## Proteome of mitochondria isolated from rat kidney cortex after sham surgery (rows 1–406 of 812)

Mitochondria were isolated by differential centrifugation from the renal cortex of male Wistar rats given a sham operation. The abdomen was opened and the left ureter exposed but not tied. These animals are the controls for the unilateral ureteral obstruction model of obstructive nephropathy. Proteins were quantified by label-free data-independent LC-MS.

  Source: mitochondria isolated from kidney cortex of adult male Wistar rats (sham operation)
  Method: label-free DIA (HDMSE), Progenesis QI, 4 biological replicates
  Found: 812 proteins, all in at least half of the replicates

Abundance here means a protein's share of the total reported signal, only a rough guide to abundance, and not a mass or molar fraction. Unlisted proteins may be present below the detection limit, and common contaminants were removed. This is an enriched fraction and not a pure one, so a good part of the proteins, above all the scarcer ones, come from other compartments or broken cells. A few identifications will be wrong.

Gene,Abundance (%),Seen in,Known location
Atp5pb,4.4,4/4,mitochondrion
Atp5f1b,3.1,4/4,mitochondrion
Slc25a4/Esr2,2.6,4/4,mitochondrion and membrane
Atp5f1a,2.5,4/4,mitochondrion and cell membrane
Vdac1,2.1,4/4,mitochondrion and cell membrane
Atp1a1,1.9,4/4,cell membrane and basolateral cell membrane
Slc25a5,1.6,4/4,mitochondrion and membrane
Cox6c2/Cox6c1,1.5,4/4,mitochondrion
Ndufa4,1.5,4/4,
Ndufs1,1.4,4/4,mitochondrion
Cox4i1,1.4,4/4,mitochondrion
Sdha,1.2,4/4,mitochondrion
Atp5pd,1.2,4/4,mitochondrion
Mt-co2,1.2,4/4,mitochondrion
Sdhb,1.1,4/4,mitochondrion
Cycs,1.1,4/4,mitochondrion
Pyroxd2,1.1,4/4,mitochondrion
Atp5f1c,1.1,4/4,mitochondrion
Cyc1,1.1,4/4,
Ndufa12,1,4/4,
Cox5a,0.96,4/4,mitochondrion
Uqcrc2,0.88,4/4,mitochondrion
Slc25a10,0.87,4/4,mitochondrion
Sfxn1,0.79,4/4,mitochondrion
Nnt,0.76,4/4,
Atp5mf,0.75,4/4,mitochondrion
Aldh6a1,0.75,4/4,mitochondrion
Atp1b1,0.74,4/4,cell membrane and apical cell membrane
Glud1,0.72,4/4,mitochondrion and endoplasmic reticulum
Slc25a3,0.71,4/4,mitochondrion
Ndufa8,0.71,4/4,
Lrp2,0.7,4/4,apical cell membrane and endosome lumen
Glyat,0.69,4/4,mitochondrion
Ndufc2,0.69,4/4,
Ndufb10,0.67,4/4,
Aco2,0.65,4/4,mitochondrion
Vdac2,0.64,4/4,mitochondrion and membrane
Mdh2,0.63,4/4,mitochondrion
Ndufab1,0.61,4/4,
Acat1,0.61,4/4,mitochondrion
Ndufv2,0.54,4/4,mitochondrion
Hspe1,0.54,4/4,mitochondrion
Glrx5,0.54,4/4,
Suclg2,0.54,4/4,
Hadha,0.53,4/4,mitochondrion
Ndufs4,0.53,4/4,mitochondrion
Lgmn,0.53,4/4,lysosome
Agxt2,0.5,4/4,mitochondrion
Acadvl,0.5,4/4,mitochondrion
Aadat,0.5,4/4,mitochondrion
Actg2/Acta2/Actc1/…,0.5,4/4,cytoplasm and cytoskeleton
Gatm,0.49,4/4,mitochondrion
Idh1,0.48,4/4,cytoplasm and cytosol
Uqcrb,0.47,4/4,
Immt,0.47,4/4,mitochondrion
Idh2,0.45,4/4,mitochondrion
Cdh6,0.44,4/4,cell membrane
Chdh,0.44,4/4,mitochondrion
Skor1,0.43,4/4,nucleus
Aifm1,0.42,4/4,mitochondrion and cytoplasm
Kif2c,0.42,4/4,
Pdha1/Pdha2,0.42,4/4,mitochondrion
Ezr,0.41,4/4,apical cell membrane and cell projection
Uqcrc1,0.41,4/4,mitochondrion
Ndufs3,0.41,4/4,
Nipsnap1,0.4,4/4,
Lats2,0.4,4/4,
Ralgapa1,0.4,4/4,cytoplasm and nucleus
Hadhb,0.38,4/4,mitochondrion and endoplasmic reticulum
Tst,0.38,4/4,mitochondrion
Stpg2,0.37,3/4,
Ndufa10,0.37,4/4,mitochondrion
Ndufa9,0.36,4/4,mitochondrion
Ndufa2,0.35,4/4,
Vdac3/Cyp7a1,0.34,4/4,mitochondrion and membrane
Pc,0.33,4/4,mitochondrion
Slc25a13,0.33,4/4,mitochondrion
Ndufv1,0.33,4/4,
Phb2,0.32,4/4,mitochondrion and cytoplasm
Phb1,0.31,4/4,mitochondrion and nucleus
Etfa,0.31,4/4,mitochondrion
Ndufa5,0.31,4/4,mitochondrion
Fam83c,0.3,4/4,
Acaa2,0.3,4/4,mitochondrion
Dlst,0.3,4/4,mitochondrion and nucleus
Bckdha,0.3,4/4,mitochondrion
Ndufs2,0.29,4/4,mitochondrion
Anpep,0.29,4/4,cell membrane
Cox5b,0.29,4/4,mitochondrion
Hspa9,0.28,4/4,mitochondrion and nucleus
Atp5po/Zmynd10,0.27,4/4,mitochondrion
Hao2,0.27,4/4,peroxisome
Uqcrq,0.27,4/4,mitochondrion
Mfhas1,0.27,4/4,
Atp5me,0.27,4/4,mitochondrion
Hspd1,0.26,4/4,mitochondrion
Sod2,0.26,4/4,mitochondrion
Aldh2,0.26,4/4,mitochondrion
Wdr48,0.25,4/4,
Dpp4,0.25,4/4,secreted and cell membrane
Cyp2c23,0.25,4/4,endoplasmic reticulum and microsome membrane
Hadh,0.24,4/4,mitochondrion
Eci1,0.23,4/4,mitochondrion
Ldha,0.23,4/4,cytoplasm
Cox6b1,0.23,4/4,
Acad9,0.21,4/4,mitochondrion
Idh3B,0.2,4/4,mitochondrion
Mgat4b,0.2,4/4,
Mrpl37,0.2,4/4,mitochondrion
Atp5f1d,0.2,4/4,mitochondrion
Tmlhe,0.2,4/4,mitochondrion
Dip2b,0.2,4/4,
Stoml2,0.19,4/4,cell membrane and mitochondrion
Uqcrfs1,0.19,4/4,mitochondrion
Dab2,0.19,4/4,cytoplasm and cytoplasmic vesicle
Mpc1,0.19,4/4,mitochondrion
Atp5mg,0.19,4/4,mitochondrion
Oat,0.18,4/4,mitochondrion
Lamp1,0.18,4/4,lysosome and endosome membrane
Apoo,0.18,4/4,
Hbb,0.18,4/4,
Trap1,0.18,4/4,mitochondrion
Pdhb,0.18,4/4,mitochondrion
Acadm,0.18,4/4,mitochondrion
Gng12,0.17,4/4,
Acads,0.17,4/4,mitochondrion
Hsd17b4,0.17,4/4,peroxisome
Cisd1,0.17,4/4,mitochondrion
Acadl,0.16,4/4,mitochondrion
Hydin,0.16,4/4,
Ndufa6,0.16,4/4,
Dzip3,0.16,4/4,
Acsm2,0.16,4/4,mitochondrion
Etfb,0.16,4/4,mitochondrion
Mtarc2,0.16,4/4,mitochondrion and peroxisome
Q00715,0.15,4/4,nucleus and chromosome
Suclg1,0.15,4/4,mitochondrion
Aqp1,0.15,4/4,cell membrane
Etfdh,0.15,4/4,mitochondrion
Hoga1,0.15,4/4,
Hspa5,0.15,4/4,endoplasmic reticulum and melanosome
Actg1/Actb,0.15,4/4,cytoplasm and cytoskeleton
Ethe1,0.15,4/4,
Ubr1,0.15,4/4,
Ndufb5,0.15,4/4,
Dld,0.14,4/4,mitochondrion and nucleus
H2aj/H2ac18,0.14,4/4,nucleus and chromosome
Got2,0.14,4/4,mitochondrion and cell membrane
LOC100912599,0.14,4/4,
Ckap4,0.13,4/4,
Aldob,0.13,4/4,cytoplasm and cytosol
Rps6kc1,0.13,4/4,
Lct,0.13,4/4,apical cell membrane
Ehd1,0.13,4/4,recycling endosome membrane and early endosome membrane
Slc25a12,0.13,4/4,mitochondrion
Cyp4a14,0.13,4/4,endoplasmic reticulum and microsome membrane
Timm50,0.13,4/4,
Ces1f,0.12,4/4,lipid droplet and cytoplasm
Myh9,0.12,4/4,cytoplasm and cytoskeleton
Map2,0.12,4/4,cytoplasm and cytoskeleton
Sptbn2,0.12,4/4,cytoplasm and cytoskeleton
Fat2,0.12,4/4,cell membrane and cell junction
Ndufb3,0.12,4/4,
Echs1,0.12,4/4,mitochondrion
Pcca,0.12,4/4,mitochondrion
Ndufb7,0.12,4/4,
Abcb10,0.12,4/4,
Dnah7,0.12,4/4,cytoplasm and cytoskeleton
Cox7a2,0.11,4/4,mitochondrion
Hsp90b1,0.11,4/4,endoplasmic reticulum and sarcoplasmic reticulum lumen
Sptan1,0.11,4/4,cytoplasm and cytoskeleton
Hibadh,0.11,4/4,mitochondrion
Oxct1,0.11,4/4,mitochondrion
Mccc2,0.11,4/4,mitochondrion
Fmo1,0.11,4/4,endoplasmic reticulum
Pdzd2,0.11,4/4,nucleus and cytoplasm
Nherf1,0.11,4/4,cytoplasm and apical cell membrane
Aldh7a1,0.11,4/4,cytoplasm and cytosol
Spta1,0.11,4/4,
Mpst/Tph2,0.11,4/4,cytoplasm and mitochondrion
Dpp7,0.11,4/4,lysosome and cytoplasmic vesicle
Acsl1,0.1,4/4,mitochondrion and peroxisome
Rab2a,0.1,4/4,endoplasmic reticulum and melanosome
Slc5a2,0.1,4/4,apical cell membrane
Pdia3,0.1,4/4,endoplasmic reticulum and melanosome
Decr1,0.1,4/4,mitochondrion
Ndufa13,0.1,4/4,
Akap9,0.099,4/4,
Slc25a1,0.099,4/4,mitochondrion
Lactb,0.099,4/4,
Bphl,0.098,4/4,
Mccc1,0.097,4/4,mitochondrion
Acsl5,0.096,4/4,mitochondrion and endoplasmic reticulum
Bdh1,0.096,4/4,mitochondrion
Papola,0.095,4/4,
Prdx3,0.094,4/4,mitochondrion and cytoplasm
Ak4,0.094,4/4,mitochondrion
Tg,0.093,4/4,secreted
Cryz,0.093,4/4,cytoplasm
Ogdh,0.089,4/4,mitochondrion and nucleus
Ggt1,0.089,4/4,cell membrane
Cox7c,0.089,4/4,mitochondrion
Lipa,0.088,4/4,lysosome
Fap,0.088,4/4,
Mia3,0.087,4/4,
Nfs1,0.086,4/4,mitochondrion and cytoplasm
Nrxn3,0.085,4/4,presynaptic cell membrane
Mt-atp8,0.084,4/4,mitochondrion
Shmt2,0.084,4/4,
H4c2,0.083,4/4,nucleus and chromosome
Idh3a,0.081,4/4,mitochondrion
Nit2,0.081,4/4,cytoplasm
Ctsl,0.08,4/4,lysosome and apical cell membrane
Sptbn1,0.078,4/4,
Ttr,0.078,4/4,secreted
Hagh,0.077,4/4,mitochondrion and cytoplasm
Opa1,0.076,4/4,mitochondrion
Kmo,0.076,4/4,mitochondrion
Fh,0.076,4/4,mitochondrion and cytoplasm
Adgrl3,0.075,4/4,cell membrane and postsynaptic cell membrane
Crocc,0.074,4/4,
Pfkfb2,0.074,4/4,
Mt-nd5,0.073,4/4,mitochondrion
Sucla2,0.073,4/4,
Triobp,0.072,4/4,
Aldh4a1,0.072,4/4,mitochondrion
Atp5mk,0.071,4/4,mitochondrion
C1qbp,0.071,4/4,mitochondrion and nucleus
Cst3,0.07,4/4,secreted
P56571,0.07,4/4,mitochondrion
Mgam,0.07,4/4,
Lzts3,0.069,4/4,synapse and postsynaptic density
Fis1,0.067,4/4,mitochondrion and peroxisome
Cyb5r3,0.067,4/4,endoplasmic reticulum and mitochondrion
Frmd4b,0.067,4/4,
Ndufb11,0.067,4/4,
Canx,0.065,4/4,endoplasmic reticulum and mitochondrion
Ptcd1,0.065,4/4,mitochondrion
Slc3a1,0.064,4/4,cell membrane and apical cell membrane
Ndufs7,0.064,4/4,
Dlg5,0.063,4/4,
Gm2a,0.063,4/4,
Letm1,0.063,4/4,mitochondrion
Slc25a20,0.062,4/4,mitochondrion
Myo16,0.061,3/4,cytoplasm
Tomm22,0.061,4/4,mitochondrion
Prdx5,0.061,4/4,mitochondrion and cytoplasm
Plg,0.061,4/4,secreted
Calr,0.061,4/4,endoplasmic reticulum and cytoplasm
Sacs,0.06,4/4,
Hba1,0.059,4/4,
Hmgcl,0.059,4/4,mitochondrion and peroxisome
Rab11b/Rab11a,0.058,4/4,recycling endosome membrane and cytoplasmic vesicle
Atp11a,0.058,4/4,
Cdk20,0.058,4/4,nucleus and cytoplasm
Susd2,0.057,4/4,
Samm50,0.056,4/4,mitochondrion and cytoplasm
Lrrc7,0.056,4/4,cytoplasm and postsynaptic density
Dhtkd1,0.056,4/4,mitochondrion
Vom2r46,0.056,4/4,
Ctsb,0.055,4/4,lysosome and melanosome
Dnah2,0.055,4/4,
Ctnnb1,0.055,4/4,cytoplasm and nucleus
Chchd3,0.054,4/4,
Cyp4a2,0.054,4/4,endoplasmic reticulum and microsome membrane
Tdrd7,0.052,4/4,cytoplasm
Hsd17b10,0.052,4/4,mitochondrion
Rnf213,0.051,4/4,
Hspa8/Hspa1l/Hspa1a/…,0.051,4/4,cytoplasm and melanosome
Slc25a35,0.05,4/4,
Serpina1,0.05,4/4,secreted
Fahd1,0.049,4/4,mitochondrion and cytoplasm
P4hb,0.049,4/4,endoplasmic reticulum and melanosome
Sfxn3,0.049,4/4,mitochondrion
Cyb5a,0.048,4/4,endoplasmic reticulum and microsome membrane
Utrn,0.048,4/4,postsynaptic cell membrane and cytoplasm
Xpnpep2,0.048,4/4,cell membrane
Adamts13,0.048,4/4,
P02761,0.047,4/4,cytoplasm and cytosol
Ctsh,0.047,4/4,lysosome
Napsa,0.047,4/4,
Atp6v1a,0.046,4/4,
Zmym1,0.046,4/4,
Tufm,0.046,4/4,mitochondrion
Fam151a,0.046,4/4,membrane
Dlat,0.046,4/4,mitochondrion
Ttll1,0.045,4/4,cytoplasm and cytoskeleton
Lrpprc,0.045,4/4,mitochondrion and nucleus
Mroh3,0.045,3/4,
Pfkm,0.044,4/4,cytoplasm
Gpx1,0.044,4/4,cytoplasm and mitochondrion
Rock2,0.044,4/4,cytoplasm and cell membrane
Deup1,0.042,4/4,cytoplasm
Aass,0.042,4/4,mitochondrion
Gapdh,0.042,4/4,cytoplasm and cytosol
Atad3a,0.042,4/4,mitochondrion
Myh3,0.041,4/4,cytoplasm and myofibril
Slc25a11,0.041,4/4,mitochondrion
Hsd17b8,0.041,4/4,mitochondrion
Ivd,0.041,4/4,mitochondrion
Abat,0.041,4/4,mitochondrion
Gfm1,0.041,4/4,mitochondrion
Atad2,0.041,4/4,
Chat,0.04,4/4,
Ehhadh,0.04,4/4,peroxisome
Igfn1,0.04,4/4,
Hspa2,0.038,4/4,cytoplasm and cytoskeleton
Tcirg1,0.038,4/4,
Dbt,0.038,4/4,
Uba52/Ubb/Rps27a/…,0.038,4/4,cytoplasm and nucleus
Cdh16,0.037,3/4,
Cep131,0.037,4/4,
Alb,0.037,4/4,secreted
Sycp1,0.037,4/4,nucleus and chromosome
Atp5pf,0.036,4/4,mitochondrion
Cpt2,0.036,4/4,mitochondrion
Ech1/Kif28,0.036,4/4,mitochondrion and peroxisome
Ndufa7,0.035,4/4,
Anxa2,0.035,4/4,secreted and extracellular space
Cat,0.035,4/4,peroxisome
Tdrd9,0.034,4/4,cytoplasm and nucleus
Dhrs1,0.034,4/4,
Gsta1/Gsta2/Gsta3,0.034,4/4,cytoplasm
Apob,0.034,4/4,cytoplasm and secreted
Rpn2,0.034,4/4,endoplasmic reticulum
Atp6v1c1,0.033,4/4,cytoplasmic vesicle and secretory vesicle
Apoa4,0.032,4/4,secreted
Akr7a2,0.032,4/4,mitochondrion and Golgi
Slc4a4,0.032,4/4,basolateral cell membrane and cell membrane
Dnaja3,0.032,4/4,
Map3k21,0.031,4/4,
Hk1,0.031,4/4,mitochondrion and cytoplasm
Ldhd,0.031,4/4,
Mtch2,0.031,4/4,
Akr1a1,0.031,4/4,cytoplasm and cytosol
Ccdc191,0.03,4/4,
Msn,0.03,4/4,cell membrane and cytoplasm
RT1-Bb,0.03,4/4,membrane
Chn1,0.03,4/4,
Mug2,0.03,4/4,secreted
Lrpap1,0.03,4/4,rough endoplasmic reticulum lumen and endoplasmic reticulum
Cep250,0.029,4/4,
Dmd,0.028,4/4,cell membrane and sarcolemma
Lrrcc1,0.028,3/4,
Slc3a2,0.028,4/4,apical cell membrane and cell membrane
Smad1,0.028,4/4,cytoplasm and nucleus
Lekr1,0.028,3/4,
Ndufb8,0.027,4/4,
Rasal3,0.027,4/4,
Fam184a,0.027,4/4,
Arsb,0.027,4/4,lysosome and cell surface
Fam210a,0.027,4/4,membrane and mitochondrion
Fmo4,0.027,4/4,microsome membrane and endoplasmic reticulum
Srpra,0.026,4/4,
Gcdh,0.026,4/4,
Ppia,0.026,4/4,cytoplasm and secreted
Helz2,0.026,4/4,
Cpt1a,0.026,4/4,mitochondrion
Sqor,0.026,4/4,
Shmt1,0.025,4/4,
Cubn,0.025,4/4,cell membrane and endosome membrane
Dnajc13,0.024,4/4,
Crat,0.024,4/4,endoplasmic reticulum and peroxisome
Pfkfb4,0.024,4/4,
Mars,0.024,4/4,
Map1a,0.024,4/4,cytoplasm and cytoskeleton
Ndufs8,0.024,4/4,
Bsg,0.023,4/4,cell membrane and photoreceptor inner segment
Epcam,0.023,4/4,lateral cell membrane and cell junction
Sh3kbp1,0.023,4/4,cytoplasm and cytoskeleton
Acss1,0.023,4/4,
Clca4,0.023,3/4,
P11517,0.022,4/4,
Coa3,0.022,4/4,
Enpep,0.022,4/4,cell membrane
Slc16a1,0.022,4/4,cell membrane and basolateral cell membrane
Gpd2,0.021,4/4,mitochondrion
Casp8,0.021,4/4,cytoplasm and nucleus
Cdh18,0.021,4/4,
Ppib,0.02,4/4,endoplasmic reticulum and melanosome
Cox7a2l,0.02,4/4,
Hsdl2,0.02,4/4,peroxisome and mitochondrion
Rab10,0.02,4/4,cytoplasmic vesicle membrane and Golgi
Cenpe,0.02,4/4,
Myl6/Myl1,0.019,4/4,
Nt5e,0.019,3/4,cell membrane
Ptges2,0.019,4/4,
Arhgef19,0.019,4/4,
Asah1,0.019,4/4,lysosome and secreted
Srbd1,0.019,3/4,
RGD1561161,0.018,4/4,
Atp6v1e1,0.018,3/4,apical cell membrane and cytoplasmic vesicle
Mme,0.018,4/4,cell membrane
Copb2,0.018,3/4,cytoplasm and cytosol
Atp6v1g1,0.018,3/4,
Timm22,0.018,4/4,mitochondrion
Aldh9a1,0.018,4/4,cytoplasm and cytosol
Pld1,0.018,4/4,cytoplasm and perinuclear region
Pcnt,0.018,4/4,
Fam83g,0.018,4/4,
Ogdhl,0.017,4/4,mitochondrion
Myo6,0.017,4/4,
Acsm3,0.017,4/4,mitochondrion
Atp6v1b2,0.017,3/4,apical cell membrane and melanosome
Kif20b,0.017,4/4,
Trpm7,0.017,4/4,cell membrane and cytoplasmic vesicle membrane

The most abundant proteins are ATP synthase subunits, the ADP/ATP translocases, VDAC1, and subunits of cytochrome c oxidase, complex I and succinate dehydrogenase. This fits the cristae-rich mitochondria of energy-hungry proximal tubule cells. The preparation is a crude organelle fraction: the plasma-membrane sodium pump (Atp1a1, Atp1b1), the proximal tubule endocytic receptor megalin (Lrp2) and lysosomal legumain co-sediment with it.